Title: SHexCer 18:1;O2/26:1

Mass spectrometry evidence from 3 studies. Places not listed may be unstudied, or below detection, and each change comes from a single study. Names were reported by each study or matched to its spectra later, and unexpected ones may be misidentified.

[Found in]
  basal ganglia (Mus musculus)  2 studies
  cerebellum (Mus musculus)  2 studies
  medulla (Mus musculus)  2 studies
  midbrain (Mus musculus)  2 studies
  pons (Mus musculus)  2 studies
  thalamus (Mus musculus)  2 studies
  superior frontal grey matter (Homo sapiens)  1 study
  superior frontal white matter (Homo sapiens)  1 study
  superior parietal grey matter (Homo sapiens)  1 study
  superior parietal white matter (Homo sapiens)  1 study
  cerebral cortex (Mus musculus)  1 study
  hippocampus (Mus musculus)  1 study
  hypothalamus (Mus musculus)  1 study
  olfactory bulb (Mus musculus)  1 study

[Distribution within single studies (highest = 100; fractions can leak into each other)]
  Mus musculus: medulla 100, pons 97, thalamus 77, midbrain 58, down to olfactory bulb 11